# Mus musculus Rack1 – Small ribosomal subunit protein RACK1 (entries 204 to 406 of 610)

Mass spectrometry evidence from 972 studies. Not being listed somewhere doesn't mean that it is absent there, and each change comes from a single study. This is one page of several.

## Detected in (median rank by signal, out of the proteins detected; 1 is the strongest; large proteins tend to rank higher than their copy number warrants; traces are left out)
* intestinal juice  #79 of 360 (1 study)
* blood myeloid cells  #330 of 6000 (1 study)
* hepatocytes  #260 of 3900 (5 studies, 120 to 1600)
* mini-oocytes  #330 of 6000 (1 study)
* diaphragm  #330 of 6100 (1 study)
* colon crypt stem cells  #170 of 1600 (1 study)
* peritoneal exudate cells  #300 of 4700 (1 study)
* saliva  #230 of 2700 (1 study)
* colon absorptive progenitor cells  #190 of 1600 (1 study)
* lung  #340 of 5400 (20 studies, middle half 230 to 440)
* bone marrow-derived macrophages (Mus musculus with Mycobacterium avium)  #220 of 2100 (1 study)
* glomerulus  #300 of 4200 (5 studies, 150 to 1800)
* PMJ2-R cells  #90 of 370 (1 study)
* alveolar macrophages  #300 of 4000 (1 study)
* liver endothelial cells  #300 of 4100 (1 study)
* liver  #310 of 4400 (98 studies, middle half 220 to 450)
* left atrium  #350 of 5300 (2 studies, 280 to 420)
* back skin dermis  #210 of 1900 (1 study)
* kidney  #340 of 5100 (27 studies, middle half 270 to 470)
* right atrium  #360 of 5500 (2 studies, 270 to 450)
* neural retina  #380 of 6200 (2 studies, 240 to 520)
* sciatic nerve  #360 of 5500 (6 studies, 170 to 620)
* gonadal white adipocytes  #430 of 7600 (1 study)
* muscle  #290 of 3500 (3 studies, 270 to 390)
* RIL-175 cells  #220 of 1900 (1 study)
* ileum  #200 of 1600 (3 studies, 110 to 210)
* suprachiasmatic nucleus  #200 of 1500 (1 study)
* lung neutrophils  #320 of 4000 (2 studies, 270 to 380)
* periodontal ligament  #120 of 500 (1 study)
* colonic mucus  #210 of 1500 (1 study)
* inhibitory forebrain neurons  #340 of 3800 (1 study)
* circle of Willis  #350 of 4000 (1 study)
* colon secretory progenitor cells  #190 of 1100 (1 study)
* thoracic aorta  #370 of 4400 (2 studies, 290 to 450)
* glomerular endothelial cells  #360 of 4000 (1 study)
* hippocampal neurons  #490 of 7300 (2 studies, 330 to 660)
* late 1-cell embryo  #420 of 5200 (2 studies, 320 to 520)
* peritoneal mast cells  #400 of 4700 (1 study)
* colon epithelium (Mus musculus with Citrobacter rodentium)  #470 of 6300 (1 study)
* colon epithelial cells  #400 of 4700 (5 studies, 58 to 530)
* mast cells  #480 of 6600 (1 study)
* hippocampal graft (Homo sapiens with Mus musculus)  #520 of 7600 (1 study)
* ear dermis  #260 of 2000 (1 study)
* colon enterocytes  #230 of 1500 (1 study)
* pulmonary artery smooth muscle cells  #280 of 2200 (1 study)
* induced regulatory T cells  #370 of 3800 (1 study)
* subcutaneous adipose tissue  #470 of 6200 (2 studies, 300 to 640)
* MII oocytes  #370 of 3800 (4 studies, 230 to 420)
* intestine  #470 of 6000 (4 studies, 220 to 590)
* bone marrow neutrophils  #370 of 3700 (4 studies, 92 to 460)
* kidney glomerulus  #570 of 8800 (1 study)
* astrocytes  #500 of 6800 (2 studies, 260 to 740)
* cortico-hippocampal neurons  #380 of 3800 (1 study)
* brown adipose tissue  #410 of 4300 (11 studies, middle half 380 to 450)
* hippocampal CA pyramidal cell layer  #390 of 3800 (1 study)
* Th2 cells  #540 of 7200 (2 studies, 300 to 790)
* type II pneumocytes  #260 of 1600 (1 study)
* extensor digitorum longus muscle  #380 of 3400 (2 studies, 340 to 410)
* humerus  #100 of 240 (1 study)
* mesangial cells  #390 of 3500 (1 study)
* full-grown oocytes  #380 of 3200 (2 studies, 250 to 500)
* visceral adipose tissue  #540 of 6300 (2 studies, 300 to 770)
* retina  #420 of 3800 (12 studies, middle half 250 to 730)
* cone photoreceptors  #230 of 1100 (1 study)
* 8-cell embryo  #300 of 1900 (4 studies, 260 to 340)
* colon tuft cells  #200 of 830 (1 study)
* synovial fluid  #310 of 2000 (1 study)
* Hoxb8-derived neutrophils  #440 of 3900 (1 study)
* epididymal white adipose tissue  #490 of 4800 (5 studies, 320 to 600)
* aorta  #380 of 2800 (6 studies, 330 to 560)
* skeletal muscle  #410 of 3200 (16 studies, middle half 320 to 500)
* urinary catheter (Mus musculus with Enterococcus faecalis)  #84 of 140 (1 study)
* cerebral cortex  #480 of 4400 (16 studies, middle half 340 to 700)
* metaphase II oocytes  #300 of 1600 (1 study)
* dentate gyrus granule cell layer  #460 of 3700 (1 study)
* prefrontal cortex  #580 of 5600 (4 studies, 320 to 660)
* 1-cell embryo  #350 of 2000 (2 studies, 280 to 420)
* thalamus  #560 of 5200 (2 studies, 520 to 610)
* superior mesenteric artery  #390 of 2400 (1 study)
* tibialis anterior muscle  #350 of 1900 (4 studies, 260 to 410)
* kidney (Mus musculus with Mouse kidney parvovirus)  #360 of 2100 (1 study)
* ileum (Mus musculus with Schistosoma mansoni)  #260 of 1100 (1 study)
* late 2-cell embryo  #580 of 5200 (2 studies, 440 to 730)
* kidney cortex  #340 of 1700 (2 studies, 290 to 380)
* heart left ventricle  #410 of 2500 (8 studies, middle half 290 to 560)
* tear fluid  #300 of 1300 (2 studies, 170 to 420)
* hippocampus  #520 of 4100 (46 studies, middle half 400 to 640)
* heart  #480 of 3400 (36 studies, middle half 370 to 650)
* right ventricle  #570 of 4800 (4 studies, 340 to 770)
* oocytes  #370 of 2000 (7 studies, 56 to 740)
* aortic root  #410 of 2400 (1 study)
* left ventricle  #570 of 4700 (6 studies, 360 to 820)
* cardiomyocytes  #360 of 1800 (3 studies, 220 to 740)
* tendon  #410 of 2300 (3 studies, 50 to 530)
* hippocampal slice culture  #370 of 1800 (1 study)
* corpus callosum  #620 of 5100 (2 studies)
* cornea  #280 of 1000 (2 studies, 110 to 440)
* flexor digitorum brevis muscle  #360 of 1700 (1 study)
* brain  #620 of 5000 (45 studies, middle half 440 to 830)
* kidney abscess (Mus musculus with Staphylococcus aureus)  #410 of 2100 (1 study)
* brain endothelial cells  #540 of 3700 (6 studies, 250 to 660)
* Purkinje cells  #460 of 2600 (1 study)
* sperm  #580 of 4200 (3 studies, 250 to 760)
* spinal cord  #520 of 3300 (6 studies, 120 to 950)
* oocytes and preimplantation embryos  #470 of 2600 (1 study)
* cerebellum  #620 of 4500 (10 studies, middle half 490 to 850)
* cortex  #530 of 3400 (4 studies, 330 to 2000)
* abscess interface (Mus musculus with Staphylococcus aureus)  #430 of 2200 (1 study)
* E0771 cells  #720 of 6000 (1 study)
* frontal cortex  #610 of 4200 (3 studies, 600 to 1300)
* cardiac endothelial cells  #430 of 2100 (1 study)
* soleus muscle  #560 of 3500 (8 studies, middle half 440 to 680)
* olfactory bulb  #570 of 3600 (3 studies, 200 to 1400)
* 2-cell embryo  #410 of 1800 (2 studies, 360 to 460)
* MH22a cells  #760 of 6300 (1 study)
* trachea  #350 of 1300 (1 study)
* kidney tubules  #780 of 6100 (2 studies, 670 to 880)
* liver sinusoidal endothelial cells  #800 of 6500 (1 study)
* 4-cell embryo  #420 of 1700 (4 studies, 310 to 550)
* seminal vesicle  #240 of 560 (1 study)
* primary hepatocytes  #720 of 4900 (2 studies, 170 to 1300)
* gastrocnemius muscle  #570 of 3100 (6 studies, 430 to 710)
* Th17 cells  #710 of 4600 (2 studies, 53 to 1400)
* medial prefrontal cortex  #520 of 2400 (1 study)
* quadriceps muscle  #600 of 3100 (3 studies, 500 to 740)
* gastric epithelial cells  #720 of 4400 (1 study)
* dendritic cells  #260 of 560 (1 study)
* ventral tegmental area  #630 of 3200 (1 study)
* aortic arch  #510 of 1900 (2 studies, 470 to 540)
* striatum  #810 of 4900 (10 studies, middle half 700 to 880)
* liver-recruited macrophages  #800 of 4600 (1 study)
* hypothalamus  #740 of 3900 (9 studies, middle half 590 to 880)
* muscle-tendon junction  #700 of 3400 (1 study)
* urine  #540 of 2000 (1 study)
* motor cortex  #550 of 2100 (1 study)
* skeletal muscle fibers  #500 of 1700 (2 studies, 370 to 630)
* intestinal crypts  #750 of 3800 (2 studies, 450 to 1100)
* forebrain  #850 of 4700 (2 studies, 580 to 1100)
* dorsal root ganglion macrophages  #550 of 1900 (1 study)
* medial forebrain bundle  #490 of 1500 (1 study)
* blood plasma  #540 of 1700 (2 studies, 370 to 700)
* rod photoreceptors  #420 of 1100 (1 study)
* cerebral microvessels  #620 of 2300 (1 study)
* dentate gyrus  #810 of 3800 (2 studies, 450 to 1200)
* triceps brachii muscle  #600 of 2000 (1 study)
* amniotic fluid  #310 of 530 (1 study)
* heart infarct border zone  #740 of 2900 (1 study)
* gonadal white adipose tissue  #460 of 1000 (1 study)
* bronchoalveolar lavage fluid  #620 of 1900 (2 studies, 560 to 670)
* cultured hippocampal neurons  #960 of 4400 (1 study)
* cortical projection neurons  #550 of 1400 (1 study)
* ventral mesencephalon  #560 of 1500 (1 study)
* small mesenteric artery  #480 of 1100 (1 study)
* caudate putamen  #560 of 1500 (1 study)
* renal proximal tubule cells  #690 of 2000 (1 study)
* intestinal dendritic cells  #370 of 580 (1 study)
* cornea (Mus musculus with Homo sapiens)  #470 of 830 (1 study)
* rectus femoris muscle  #860 of 2700 (1 study)
* mixed forebrain culture  #970 of 3300 (1 study)
* lung endothelial cells  #510 of 900 (1 study)
* skeletal muscle endothelial cells  #510 of 810 (1 study)
* nucleus accumbens  #780 of 1700 (4 studies, 500 to 930)
* middle cerebral artery  #650 of 1100 (1 study)
* ascites  #800 of 1500 (2 studies, 670 to 920)
* cerebrospinal fluid  #1100 of 2000 (2 studies, 1000 to 1200)

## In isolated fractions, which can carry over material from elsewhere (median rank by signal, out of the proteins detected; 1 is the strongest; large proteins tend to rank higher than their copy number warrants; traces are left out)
* neocortex, polysomes  #12 of 2000 (1 study)
* neocortex, 80S ribosomes  #13 of 2200 (1 study)
* embryonic stem cells, cytosol  #28 of 3300 (1 study)
* J774 macrophages, light membranes  #28 of 3100 (1 study)
* C2C12 cells, cytoplasm  #49 of 6900 (1 study)
* forebrain, ribosome-enriched fraction  #12 of 400 (1 study)
* embryonic stem cells, ribosome pellet  #19 of 730 (1 study)
* bone marrow, cytoplasm  #65 of 7300 (1 study)
* GT1-7 cells, light organelle pellet  #46 of 3500 (1 study)
* cancer-associated fibroblasts, culture medium  #52 of 3400 (1 study)
* testis, 80S ribosomes  #35 of 1400 (1 study)
* cortical neurons, membranes  #43 of 1900 (1 study)
* small intestinal epithelial cells, cytosol  #77 of 4900 (1 study)
* embryonic tissues, ribosomes  #27 of 570 (1 study)
* macrophages, ribosomes  #43 of 1400 (1 study)
* stem cells, chromatin  #76 of 4300 (1 study)
* brain microvessels, microvascular fragments  #120 of 9100 (1 study)
* frontal cortex, synaptosomes  #69 of 3000 (1 study)
* TKE2 cells, extracellular vesicles  #44 of 1200 (1 study)
* embryonic stem cells, ribosome-associated proteins  #36 of 730 (1 study)
* MIN6 cells, extracellular vesicles  #44 of 1100 (1 study)
* liver, extracellular vesicles  #50 of 1400 (1 study)
* bone marrow neutrophils, neutrophil extracellular traps  #95 of 4600 (1 study)
* B16-F10 cells, protein aggregates  #54 of 1400 (1 study)
* bone marrow neutrophils, neutrophil extracellular traps (Mus musculus with SFTS virus)  #110 of 4200 (1 study)
* embryonic fibroblasts, cytoplasm  #74 of 2000 (1 study)
* bone marrow-derived macrophages, culture medium  #58 of 1200 (1 study)
* mesothelial cells, cytosol  #110 of 4200 (1 study)
* embryonic fibroblasts, membranes  #110 of 3700 (1 study)
* hepatic stellate cells, cytosol  #100 of 3100 (1 study)
* cortical neuron soma, soma  #150 of 5800 (1 study)
* 4T1 cells, small extracellular vesicles  #110 of 3300 (2 studies, 94 to 140)
* hepatocytes, culture medium  #74 of 1400 (1 study)
* GT1-7 cells, mitochondria  #120 of 3400 (1 study)
* mesothelial cells, membranes  #180 of 6000 (1 study)
* embryonic fibroblasts, culture medium  #110 of 2300 (2 studies, 62 to 160)
* E0771 LM2 cells, plasma membrane  #140 of 3300 (1 study)
* liver, cytoplasm  #200 of 6600 (1 study)